**Arabidopsis thaliana chs5 mutant versus wild-type Col-0 seedlings**

Mock-inoculated seedlings of the Arabidopsis thaliana chs5 mutant and of the Col-0 wild type were grown axenically in vitro for 24 days and compared. chs5 carries a mutation in 1-deoxy-D-xylulose 5-phosphate synthase, the entry enzyme of the plastid MEP pathway that supplies precursors for carotenoids, chlorophyll side chains and other isoprenoids, and the study describes it as defective in isoprenoid, phenylpropanoid and lipid synthesis.

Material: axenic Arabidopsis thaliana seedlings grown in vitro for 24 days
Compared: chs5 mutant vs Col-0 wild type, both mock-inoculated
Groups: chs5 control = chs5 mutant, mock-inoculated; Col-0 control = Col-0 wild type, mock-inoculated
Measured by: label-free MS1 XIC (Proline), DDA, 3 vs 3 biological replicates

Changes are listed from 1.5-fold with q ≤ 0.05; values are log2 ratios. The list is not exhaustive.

Of 2347 proteins tested, 32 were higher and 51 lower in “chs5 control” than in “Col-0 control”.

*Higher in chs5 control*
OVA3 – Glutamate--tRNA ligase, chloroplastic/mitochondrial: +2.6, 3/3 agree, q=0.002
ELF5A-1 – Eukaryotic translation initiation factor 5A-1: +2.4, 3/3 agree, q=0.03
JAL11 – Jacalin-related lectin 11: +2.0, 3/3 agree, q=0.01
VHA-G1 – V-type proton ATPase subunit G1: +1.8, 3/3 agree, q=0.02
RPL35AB – Large ribosomal subunit protein eL33z: +1.7, 3/3 agree, q=0.04
SOT18 – Cytosolic sulfotransferase 18: +1.6, 3/3 agree, q=0.04
At4g17560 – Large ribosomal subunit protein bL19cz: +1.4, 3/3 agree, q=0.04
AIM1 – Peroxisomal fatty acid beta-oxidation multifunctional protein AIM1: +1.0, 3/3 agree, q=0.04
RNJ – Ribonuclease J: +1.0, 3/3 agree, q=0.04
At5g24490 – 30S ribosomal protein, putative: +0.9, 3/3 agree, q=0.01
RPL24 – Large ribosomal subunit protein uL24c: +0.9, 3/3 agree, q=0.01
OVA4 – Tryptophan--tRNA ligase, chloroplastic/mitochondrial: +0.9, 3/3 agree, q=0.03
SYCO – Cysteine--tRNA ligase, chloroplastic/mitochondrial: +0.9, 3/3 agree, q=0.03
rpl22 – Large ribosomal subunit protein uL22c: +0.8, 3/3 agree, q=0.02
GASA1 – Gibberellin-regulated protein 1: +0.8, 3/3 agree, q=0.02
At1g12230 – Aldolase superfamily protein: +0.8, 3/3 agree, q=0.02
SKU5 – Monocopper oxidase-like protein SKU5: +0.8, 3/3 agree, q=0.02
EMB2360 – Glutathione reductase, chloroplastic: +0.7, 3/3 agree, q=0.01
ARGAH2 – Arginase 2, chloroplastic/mitochondrial: +0.7, 3/3 agree, q=0.03
At1g06690 – Uncharacterized oxidoreductase At1g06690, chloroplastic: +0.7, 3/3 agree, q=0.02
SYNO – Asparagine--tRNA ligase, chloroplastic/mitochondrial: +0.7, 3/3 agree, q=0.02
HSP70-6 – Heat shock 70 kDa protein 6, chloroplastic: +0.6, 3/3 agree, q=0.01
GLN2 – Glutamine synthetase, chloroplastic/mitochondrial: +0.6, 3/3 agree, q=0.02
PRXIIE – Peroxiredoxin-2E, chloroplastic: +0.6, 3/3 agree, q=0.03
RPL13 – Large ribosomal subunit protein uL13c: +0.6, 3/3 agree, q=0.05
SKL2 – Probable inactive shikimate kinase like 2, chloroplastic: +0.6, 3/3 agree, q=0.03
RPL1 – Large ribosomal subunit protein uL1c: +0.6, 3/3 agree, q=0.02
CXE12 – Probable carboxylesterase 12: +0.6, 3/3 agree, q=0.04
At1g78820 – EP1-like glycoprotein 1: +0.6, 3/3 agree, q=0.03
XTH24 – Xyloglucan endotransglucosylase/hydrolase protein 24: +0.6, 3/3 agree, q=0.04
BAS1 – 2-Cys peroxiredoxin BAS1, chloroplastic: +0.6, 3/3 agree, q=0.02
RFS6 – Probable galactinol--sucrose galactosyltransferase 6: +0.6, 3/3 agree, q=0.03

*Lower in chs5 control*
BG2 – Glucan endo-1,3-beta-glucosidase, acidic isoform: -2.9, 3/3 agree, q=0.02
CML49 – Probable calcium-binding protein CML49: -2.6, 2/2 agree, q=0.03
LLP – Lectin-like protein: -2.3, 3/3 agree, q=0.04
SFR2 – Galactolipid galactosyltransferase SFR2, chloroplastic: -2.2, 3/3 agree, q=0.05
MP3 – Probable steroid-binding protein 3: -1.9, 2/2 agree, q=0.04
PAP8 – Probable plastid-lipid-associated protein 8, chloroplastic: -1.9, 3/3 agree, q=0.01
At2g43590 – Endochitinase At2g43590: -1.8, 3/3 agree, q=0.01
PHOT1 – Phototropin-1: -1.8, 3/3 agree, q=0.05
GSTU1 – Glutathione S-transferase U1: -1.8, 3/3 agree, q=0.02
Y3IP1 – Ycf3-interacting protein 1, chloroplastic: -1.6, 3/3 agree, q=0.04
PAI1 – N-(5'-phosphoribosyl)anthranilate isomerase 1, chloroplastic: -1.6, 3/3 agree, q=0.04
SMT2 – 24-methylenesterol C-methyltransferase 2: -1.5, 3/3 agree, q=0.03
FD2 – Ferredoxin-2, chloroplastic: -1.5, 3/3 agree, q=0.03
PME18 – Pectinesterase/pectinesterase inhibitor 18: -1.4, 3/3 agree, q=0.03
AGP31 – Non-classical arabinogalactan protein 31: -1.2, 3/3 agree, q=0.04
VCS – Enhancer of mRNA-decapping protein 4: -1.2, 3/3 agree, q=0.04
RPP1A – Large ribosomal subunit protein P1w: -1.0, 3/3 agree, q=0.04
PSAH2 – Photosystem I reaction center subunit VI-2, chloroplastic: -1.0, 3/3 agree, q=0.01
PSAH1 – Photosystem I reaction center subunit VI-1, chloroplastic: -1.0, 3/3 agree, q=0.01
APX1 – L-ascorbate peroxidase 1, cytosolic: -1.0, 3/3 agree, q=0.02
OST1A – Dolichyl-diphosphooligosaccharide--protein glycosyltransferase subunit 1A: -1.0, 3/3 agree, q=0.05
UGT75B1 – UDP-glycosyltransferase 75B1: -1.0, 3/3 agree, q=0.03
AKR4C9 – NADPH-dependent aldo-keto reductase, chloroplastic: -1.0, 3/3 agree, q=0.01
GAD1 – Glutamate decarboxylase 1: -1.0, 3/3 agree, q=0.03
At5g19440 – NAD(P)-binding Rossmann-fold superfamily protein: -0.9, 3/3 agree, q=0.02
CAS – Calcium sensing receptor, chloroplastic: -0.9, 3/3 agree, q=0.01
PER57 – Peroxidase 57: -0.9, 3/3 agree, q=0.03
CCD4 – Probable carotenoid cleavage dioxygenase 4, chloroplastic: -0.9, 3/3 agree, q=0.05
OPR1 – 12-oxophytodienoate reductase 1: -0.8, 3/3 agree, q=0.01
OPR2 – 12-oxophytodienoate reductase 2: -0.8, 3/3 agree, q=0.03
At5g17000 – Zinc-binding dehydrogenase family protein: -0.8, 3/3 agree, q=0.03
LHCA1 – Chlorophyll a-b binding protein 6, chloroplastic: -0.8, 3/3 agree, q=0.04
LHCB4.3 – Chlorophyll a-b binding protein CP29.3, chloroplastic: -0.8, 3/3 agree, q=0.01
GDPDL1 – Glycerophosphodiester phosphodiesterase GDPDL1: -0.8, 3/3 agree, q=0.04
CCOAOMT1 – Caffeoyl-CoA O-methyltransferase 1: -0.8, 3/3 agree, q=0.03
LHCA4 – Chlorophyll a-b binding protein 4, chloroplastic: -0.8, 3/3 agree, q=0.01
PSAF – Photosystem I reaction center subunit III, chloroplastic: -0.7, 3/3 agree, q=0.02
At4g01870 – tolB protein-related: -0.7, 3/3 agree, q=0.03
PER22 – Peroxidase 22: -0.7, 3/3 agree, q=0.03
PSAL – Photosystem I reaction center subunit XI, chloroplastic: -0.7, 3/3 agree, q=0.03
DJ1A – Protein DJ-1 homolog A: -0.7, 3/3 agree, q=0.01
PER23 – Peroxidase 23: -0.7, 3/3 agree, q=0.04
LHCB3 – Chlorophyll a-b binding protein 3, chloroplastic: -0.7, 3/3 agree, q=0.02
RPS23A – Small ribosomal subunit protein uS12z: -0.7, 3/3 agree, q=0.04
UP3 – Stress-response A/B barrel domain-containing protein UP3: -0.7, 3/3 agree, q=0.03
psaB – Photosystem I P700 chlorophyll a apoprotein A2: -0.7, 3/3 agree, q=0.01
petC – Cytochrome b6-f complex iron-sulfur subunit, chloroplastic: -0.7, 3/3 agree, q=0.03
At5g07030 – Eukaryotic aspartyl protease family protein: -0.6, 3/3 agree, q=0.02
petB – Cytochrome b6: -0.6, 3/3 agree, q=0.03
UGT75D1 – UDP-glycosyltransferase 75D1: -0.6, 3/3 agree, q=0.03
ChlADR2 – NADPH-dependent aldehyde reductase 2, chloroplastic: -0.6, 3/3 agree, q=0.03

Several organellar aminoacyl-tRNA synthetases (OVA3, OVA4, cysteine- and asparagine-tRNA ligases) and plastid ribosomal proteins are higher in the mutant, pointing to altered plastid translation. Defence-related proteins such as the acidic glucanase BG2, an endochitinase and a lectin-like protein are several-fold lower, as are photosystem I subunits PSAH1 and PSAH2. A mutant line compared with its wild type may also differ at linked background loci.